# Macaca mulatta ARSB, Arylsulfatase B

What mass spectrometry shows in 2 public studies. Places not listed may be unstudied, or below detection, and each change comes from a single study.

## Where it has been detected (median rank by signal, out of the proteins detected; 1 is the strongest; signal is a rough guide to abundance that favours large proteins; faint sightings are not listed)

  seminal plasma; no. 500 of 1600 (1 study)
  kidney; no. 1400 of 5900 (1 study)
  thyroid gland; no. 2200 of 5000 (1 study)
  femoral vein; no. 2000 of 3300 (1 study)
  uterus; no. 2700 of 4800 (1 study)
  pancreas; no. 2900 of 5300 (1 study)
  femoral artery; no. 2400 of 3500 (1 study)
  frontal pole; no. 3400 of 6000 (1 study)
  supramarginal gyrus; no. 3400 of 6200 (1 study)
  hippocampus; no. 3500 of 5800 (1 study)
  liver; no. 3300 of 4900 (1 study)
  spleen; no. 4000 of 6400 (1 study)
  adrenal gland; no. 4500 of 7100 (1 study)
  lung; no. 4200 of 6200 (1 study)